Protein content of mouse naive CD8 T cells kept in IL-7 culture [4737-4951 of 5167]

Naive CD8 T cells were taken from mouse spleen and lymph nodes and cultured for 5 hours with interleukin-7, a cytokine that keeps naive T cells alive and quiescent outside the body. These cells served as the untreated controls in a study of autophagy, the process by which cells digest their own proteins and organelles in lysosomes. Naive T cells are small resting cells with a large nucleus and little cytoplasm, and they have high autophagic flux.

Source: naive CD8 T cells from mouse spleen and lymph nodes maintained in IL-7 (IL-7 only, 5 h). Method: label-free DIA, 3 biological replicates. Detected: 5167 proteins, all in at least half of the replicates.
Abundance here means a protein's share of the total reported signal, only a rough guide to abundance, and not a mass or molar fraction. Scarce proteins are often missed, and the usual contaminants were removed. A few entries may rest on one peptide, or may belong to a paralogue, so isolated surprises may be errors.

rank	gene	name	share (ppm)	found in
4737	Pcyt1a	Choline-phosphate cytidylyltransferase A	0.68	2/3
4738	Mfn2	Mitofusin-2	0.68	2/3
4739	Tcf12	Transcription factor 12	0.68	3/3
4740	Cd28	T-cell-specific surface glycoprotein CD28	0.68	2/3
4741	Slc35b2	Adenosine 3'-phospho 5'-phosphosulfate transporter 1	0.68	2/3
4742	Pex6	Peroxisomal ATPase PEX6	0.68	3/3
4743	Map1lc3a/Map1lc3b	Microtubule-associated protein 1 light chain 3 alpha	0.67	2/3
4744	Ofd1	Centriole and centriolar satellite protein OFD1	0.67	2/3
4745	Pigx	GPI alpha-1,4-mannosyltransferase I, stabilizing subunit	0.67	2/3
4746	Ccdc90b	Coiled-coil domain-containing protein 90B, mitochondrial	0.67	2/3
4747	Alg11	GDP-Man:Man(3)GlcNAc(2)-PP-Dol alpha-1,2-mannosyltransferase	0.67	2/3
4748	Dera	Deoxyribose-phosphate aldolase	0.67	2/3
4749	Tab1	TGF-beta-activated kinase 1 and MAP3K7-binding protein 1	0.66	2/3
4750	Haus4	HAUS augmin-like complex subunit 4	0.66	2/3
4751	Ferry3	FERRY endosomal RAB5 effector complex subunit 3	0.66	2/3
4752	Znf106	Zinc finger protein 106	0.66	3/3
4753	Rasgrp1	RAS guanyl-releasing protein 1	0.66	2/3
4754	Sin3b	Paired amphipathic helix protein Sin3b	0.66	3/3
4755	Mrpl47	Large ribosomal subunit protein uL29m	0.66	2/3
4756	Ubl7	Ubiquitin-like protein 7	0.66	2/3
4757	Haus8	HAUS augmin-like complex subunit 8	0.66	2/3
4758	Ttc7a	Tetratricopeptide repeat protein 7A	0.66	2/3
4759	Med31	Mediator of RNA polymerase II transcription subunit 31	0.65	2/3
4760	Sntb2	Beta-2-syntrophin	0.65	2/3
4761	Phactr4	Phosphatase and actin regulator 4	0.65	2/3
4762	Capn7	Calpain-7	0.65	2/3
4763	Gramd1a	Protein Aster-A	0.64	2/3
4764	Q8BGC1	UPF0489 protein C5orf22 homolog	0.64	2/3
4765	Irf4	Interferon regulatory factor 4	0.63	2/3
4766	Slc25a53	Solute carrier family 25, member 53	0.63	3/3
4767	Foxj3	Forkhead box protein J3	0.63	2/3
4768	Senp6	Sentrin-specific protease 6	0.63	2/3
4769	Esco1	N-acetyltransferase ESCO1	0.63	3/3
4770	Pdlim4	PDZ and LIM domain protein 4	0.63	2/3
4771	Fbxo45	F-box/SPRY domain-containing protein 1	0.63	2/3
4772	Lpcat1	Lysophosphatidylcholine acyltransferase 1	0.62	3/3
4773	Cd226	CD226 antigen	0.62	2/3
4774	Azi2	5-azacytidine-induced protein 2	0.62	3/3
4775	Atg16l1	Autophagy-related protein 16-1	0.62	2/3
4776	Cyhr1	Cysteine and histidine-rich protein 1	0.62	3/3
4777	Nagpa	N-acetylglucosamine-1-phosphodiester alpha-N-acetylglucosaminidase	0.62	2/3
4778	Man2b2	Epididymis-specific alpha-mannosidase	0.62	2/3
4779	Nedd4	E3 ubiquitin-protein ligase NEDD4	0.61	2/3
4780	Smg5	Nonsense-mediated mRNA decay factor SMG5	0.61	2/3
4781	Hikeshi	Protein Hikeshi	0.61	2/3
4782	Arxes1/Arxes2	Adipocyte-related X-chromosome expressed sequence 1	0.61	2/3
4783	Llph	Protein LLP homolog	0.61	2/3
4784	Tor3a	Torsin-3A	0.61	3/3
4785	Smpdl3a	Cyclic GMP-AMP phosphodiesterase SMPDL3A	0.61	2/3
4786	Pih1d1	PIH1 domain-containing protein 1	0.6	2/3
4787	Adat3	Probable inactive tRNA-specific adenosine deaminase-like protein 3	0.6	2/3
4788	Slc30a4	Probable proton-coupled zinc antiporter SLC30A4	0.6	3/3
4789	Tubgcp6	Gamma-tubulin complex component 6	0.6	2/3
4790	Pygm	Glycogen phosphorylase, muscle form	0.6	2/3
4791	Ifit2	Interferon-induced protein with tetratricopeptide repeats 2	0.6	2/3
4792	Dennd6a	Protein DENND6A	0.59	3/3
4793	Pik3cg	Phosphatidylinositol 4,5-bisphosphate 3-kinase catalytic subunit gamma isoform	0.59	2/3
4794	Ccdc117	Coiled-coil domain-containing protein 117	0.59	2/3
4795	Arsa	Arylsulfatase A	0.59	2/3
4796	Tmem41a	Transmembrane protein 41A	0.59	3/3
4797	Dnaja4	DnaJ homolog subfamily A member 4	0.59	2/3
4798	Mospd1	Motile sperm domain-containing protein 1	0.58	2/3
4799	Cybb	NADPH oxidase 2	0.58	3/3
4800	Xxylt1	Xyloside xylosyltransferase 1	0.58	2/3
4801	Tfpt	TCF3 fusion partner homolog	0.58	2/3
4802	Ncoa6	Nuclear receptor coactivator 6	0.58	2/3
4803	Mrpl30	Large ribosomal subunit protein uL30m	0.58	2/3
4804	Mrpl20	Large ribosomal subunit protein bL20m	0.57	2/3
4805	Zc3h7a	Zinc finger CCCH type-containing 7 A	0.57	2/3
4806	Nfxl1	Nuclear transcription factor, X-box-binding-like 1	0.57	3/3
4807	Slc25a32	Solute carrier family 25 member 32	0.57	2/3
4808	Ccdc50	Coiled-coil domain-containing protein 50	0.57	2/3
4809	Aar2	Protein AAR2 homolog	0.56	2/3
4810	Pthlh	Parathyroid hormone-related protein	0.56	2/3
4811	Ammecr1l	AMMECR1-like protein	0.56	2/3
4812	Tubgcp4	Gamma-tubulin complex component 4	0.56	3/3
4813	Zc3h12d	Probable ribonuclease ZC3H12D	0.56	3/3
4814	Nlrx1	NLR family member X1	0.55	2/3
4815	Tcf25	Ribosome quality control complex subunit TCF25	0.55	2/3
4816	Trnau1ap	tRNA selenocysteine 1-associated protein 1	0.55	2/3
4817	Idnk	Probable gluconokinase	0.54	2/3
4818	Slc43a2	Large neutral amino acids transporter small subunit 4	0.54	3/3
4819	Prim1	DNA primase small subunit	0.54	2/3
4820	Parp12	Protein mono-ADP-ribosyltransferase PARP12	0.54	2/3
4821	Arhgap12	Rho GTPase-activating protein 12	0.54	2/3
4822	Slc30a5	Proton-coupled zinc antiporter SLC30A5	0.54	2/3
4823	Hdac5	Histone deacetylase 5	0.54	3/3
4824	Tsen2	tRNA-splicing endonuclease subunit Sen2	0.54	3/3
4825	Abca7	ATP-binding cassette sub-family A member 7	0.53	2/3
4826	Zfp2/Znf182	Zinc finger protein ZFP2	0.53	2/3
4827	Rfx7	DNA-binding protein RFX7	0.53	3/3
4828	Cyp20a1	Cytochrome P450 20A1	0.53	2/3
4829	Slamf1	Signaling lymphocytic activation molecule	0.53	2/3
4830	Tmf1	TATA element modulatory factor	0.52	3/3
4831	Sec24d	Sec24-related gene family, member D (S. cerevisiae)	0.52	2/3
4832	Nkapl/Nkap	NKAP-like protein	0.52	2/3
4833	Rc3h2/Rc3h1	Roquin-2	0.52	2/3
4834	Nfkbia	NF-kappa-B inhibitor alpha	0.52	2/3
4835	Dym	Dymeclin	0.52	2/3
4836	Map3k2	Mitogen-activated protein kinase kinase kinase 2	0.52	3/3
4837	Npat	Protein NPAT	0.52	2/3
4838	Cep41	Centrosomal protein of 41 kDa	0.52	2/3
4839	Pbx2	Pre-B-cell leukemia transcription factor 2	0.52	2/3
4840	Casp1	Caspase-1	0.52	2/3
4841	Mt2	Metallothionein-2	0.51	3/3
4842	Mapk7	Mitogen-activated protein kinase 7	0.51	2/3
4843	Kat5	Histone acetyltransferase KAT5	0.51	2/3
4844	Slfn8	Schlafen family member 8	0.51	2/3
4845	Pfn2	Profilin-2	0.51	2/3
4846	Tarbp1	tRNA (guanosine(18)-2'-O)-methyltransferase TARBP1	0.51	2/3
4847	Zc3h12a	Endoribonuclease ZC3H12A	0.51	3/3
4848	Nab1	NGFI-A-binding protein 1	0.51	2/3
4849	Polr3d	DNA-directed RNA polymerase III subunit RPC4	0.51	2/3
4850	Znf574	Zinc finger protein 574	0.51	2/3
4851	Kiaa0319l	Dyslexia-associated protein KIAA0319-like protein	0.5	2/3
4852	Epc2	Enhancer of polycomb homolog 2	0.5	3/3
4853	Pik3ap1	Phosphoinositide 3-kinase adapter protein 1	0.5	3/3
4854	Neu1	Sialidase-1	0.5	2/3
4855	Bbc3	Bcl-2-binding component 3	0.5	2/3
4856	Klhl25	Kelch-like protein 25	0.49	2/3
4857	Zfc3h1	Zinc finger, C3H1-type-containing	0.49	2/3
4858	L2hgdh	L-2-hydroxyglutarate dehydrogenase, mitochondrial	0.49	2/3
4859	Soat1	Sterol O-acyltransferase 1	0.49	3/3
4860	Zfp91	E3 ubiquitin-protein ligase ZFP91	0.49	2/3
4861	Vps8	Vacuolar protein sorting-associated protein 8 homolog	0.49	2/3
4862	Dhx40	Probable ATP-dependent RNA helicase DHX40	0.49	2/3
4863	Dennd4a	DENN/MADD domain-containing 4A	0.48	3/3
4864	Kbtbd2	Kelch repeat and BTB domain-containing protein 2	0.48	2/3
4865	Cdc34	Ubiquitin-conjugating enzyme E2 R1	0.48	2/3
4866	Rnasel	2-5A-dependent ribonuclease	0.48	2/3
4867	Clk2	Dual specificity protein kinase CLK2	0.48	2/3
4868	Jund	Transcription factor JunD	0.48	2/3
4869	Tbc1d8b	TBC1 domain family member 8B	0.48	2/3
4870	Kat14	Cysteine-rich protein 2-binding protein	0.48	2/3
4871	Slc35e1	Solute carrier family 35 member E1	0.48	2/3
4872	Lin37	Protein lin-37 homolog	0.48	2/3
4873	Chid1	Chitinase domain-containing protein 1	0.48	2/3
4874	Noa1	Nitric oxide-associated protein 1	0.48	2/3
4875	Fam104a	Family with sequence similarity 104, member A	0.47	2/3
4876	Tatdn1	Deoxyribonuclease TATDN1	0.47	2/3
4877	Usp11	Ubiquitin carboxyl-terminal hydrolase 11	0.47	2/3
4878	Slc35a1	CMP-sialic acid transporter	0.47	3/3
4879	Ndufaf8	NADH dehydrogenase [ubiquinone] 1 alpha subcomplex assembly factor 8	0.47	3/3
4880	Sacs	Sacsin	0.47	2/3
4881	Os9	Protein OS-9	0.47	2/3
4882	Mink1	Misshapen-like kinase 1	0.47	3/3
4883	Adat1	tRNA-specific adenosine deaminase 1	0.47	2/3
4884	Ptges2	Prostaglandin E synthase 2	0.47	2/3
4885	Polr2i	DNA-directed RNA polymerase II subunit RPB9	0.46	2/3
4886	Rabgap1l	Rab GTPase-activating protein 1-like	0.46	2/3
4887	Krcc1	Lysine-rich coiled-coil protein 1	0.46	3/3
4888	Siah1a	E3 ubiquitin-protein ligase SIAH1A	0.46	2/3
4889	mt-Nd2	NADH-ubiquinone oxidoreductase chain 2	0.46	2/3
4890	Aggf1	Angiogenic factor with G patch and FHA domains 1	0.46	3/3
4891	Etv3	ETS translocation variant 3	0.46	2/3
4892	Qrsl1	Glutamyl-tRNA(Gln) amidotransferase subunit A, mitochondrial	0.46	2/3
4893	Pecr	Peroxisomal trans-2-enoyl-CoA reductase	0.46	2/3
4894	Slc35c1	GDP-fucose transporter 1	0.45	3/3
4895	Gng12	Guanine nucleotide-binding protein G(I)/G(S)/G(O) subunit gamma-12	0.45	2/3
4896	Ralgapa2	Ral GTPase-activating protein subunit alpha-2	0.45	3/3
4897	Med22	Mediator of RNA polymerase II transcription subunit 22	0.45	3/3
4898	Sik3	Serine/threonine-protein kinase SIK3	0.45	2/3
4899	Phf12	PHD finger protein 12	0.45	3/3
4900	Tbc1d13	TBC1 domain family member 13	0.45	2/3
4901	Znf354c	Zinc finger protein 354C	0.45	2/3
4902	Snapc4	snRNA-activating protein complex subunit 4	0.45	2/3
4903	Trafd1	TRAF-type zinc finger domain-containing protein 1	0.45	2/3
4904	Hdac8	Histone deacetylase 8	0.45	3/3
4905	Grsf1	G-rich sequence factor 1	0.45	2/3
4906	Map3k1	Mitogen-activated protein kinase kinase kinase 1	0.45	2/3
4907	Nadk	NAD kinase	0.44	2/3
4908	Tox	Thymocyte selection-associated high mobility group box protein TOX	0.44	2/3
4909	Sipa1l1	Signal-induced proliferation-associated 1-like protein 1	0.44	2/3
4910	F8a1	40-kDa huntingtin-associated protein	0.44	2/3
4911	Bltp2	Bridge-like lipid transfer protein family member 2	0.44	2/3
4912	Sla	Src-like-adapter	0.44	2/3
4913	Acd	Adrenocortical dysplasia protein	0.44	2/3
4914	Fas	Tumor necrosis factor receptor superfamily member 6	0.43	2/3
4915	Pex19	Peroxisomal biogenesis factor 19	0.43	2/3
4916	Cdan1	Codanin-1	0.43	2/3
4917	Mgme1	Mitochondrial genome maintenance exonuclease 1	0.43	2/3
4918	Sh3pxd2a	SH3 and PX domain-containing protein 2A	0.43	2/3
4919	Acsl3	Fatty acid CoA ligase Acsl3	0.43	2/3
4920	Snapc1	snRNA-activating protein complex subunit 1	0.43	3/3
4921	Hk2	Hexokinase-2	0.43	2/3
4922	Usp34	Ubiquitin carboxyl-terminal hydrolase 34	0.43	3/3
4923	Bckdk	Branched-chain alpha-ketoacid dehydrogenase kinase	0.43	2/3
4924	Inf2	Inverted formin-2	0.43	3/3
4925	Thnsl1	Threonine synthase-like 1	0.43	2/3
4926	Znf318	Zinc finger protein 318	0.42	2/3
4927	Gpr171	G-protein coupled receptor 171	0.42	3/3
4928	Lum	Lumican	0.42	2/3
4929	Yipf5	Protein YIPF5	0.42	2/3
4930	R3hdm1	R3H domain-containing 1	0.42	2/3
4931	Sla2	Src-like-adapter 2	0.42	2/3
4932	Naf1	H/ACA ribonucleoprotein complex non-core subunit NAF1	0.42	2/3
4933	Aplf	Aprataxin and PNK-like factor	0.41	3/3
4934	Rrm2b	Ribonucleoside-diphosphate reductase subunit M2 B	0.41	2/3
4935	Akap10	A-kinase anchor protein 10, mitochondrial	0.41	2/3
4936	Adat2	tRNA-specific adenosine deaminase 2	0.41	3/3
4937	Saysd1	SAYSvFN domain-containing protein 1	0.41	3/3
4938	Ifi208	Interferon-activable protein 208	0.41	3/3
4939	Zbtb1	Zinc finger and BTB domain-containing protein 1	0.41	2/3
4940	Nkapd1	NKAP domain-containing 1	0.41	3/3
4941	Tle4	Transducin-like enhancer protein 4	0.4	3/3
4942	Tbxa2r	Thromboxane A2 receptor	0.4	2/3
4943	Atp6ap2	Renin receptor	0.4	2/3
4944	Arfgap3	ADP-ribosylation factor GTPase-activating protein 3	0.4	2/3
4945	Cep152	Centrosomal protein of 152 kDa	0.4	2/3
4946	Dnajb2	DnaJ homolog subfamily B member 2	0.4	2/3
4947	Zbtb40	Zinc finger and BTB domain-containing 40	0.39	2/3
4948	Sema4a	Semaphorin-4A	0.39	2/3
4949	Wdr83os	PAT complex subunit Asterix	0.39	2/3
4950	Flcn	Folliculin	0.39	2/3
4951	Supt20h	Transcription factor SPT20 homolog	0.39	2/3